# COG5 Conserved oligomeric Golgi complex subunit 5 in Saccharomyces cerevisiae

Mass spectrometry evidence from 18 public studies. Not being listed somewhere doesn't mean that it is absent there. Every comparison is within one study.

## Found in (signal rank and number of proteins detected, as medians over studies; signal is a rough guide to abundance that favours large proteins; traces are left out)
  cultured cells  rank 2300 of 3700 (16 studies, middle half 1800 to 2500)

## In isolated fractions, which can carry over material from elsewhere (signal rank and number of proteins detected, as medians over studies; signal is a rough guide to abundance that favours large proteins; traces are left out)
  cultured cells, 24,000 g pellet  rank 950 of 3400 (1 study)

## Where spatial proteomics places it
  golgi apparatus  yeast cells
  Golgi apparatus  yeast cells

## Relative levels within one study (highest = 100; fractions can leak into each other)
  fractions of cultured cells: 24,000 g pellet 100, 12,000 g pellet 61, 78,000 g pellet 41, cytosol 15, down to 1,000 g pellet 5

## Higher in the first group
  Zeocin vs untreated, in wild-type cells, in chromatin fraction of alpha-factor G1-arrested Saccharomyces cerevisiae cells: 1.3× (n=3)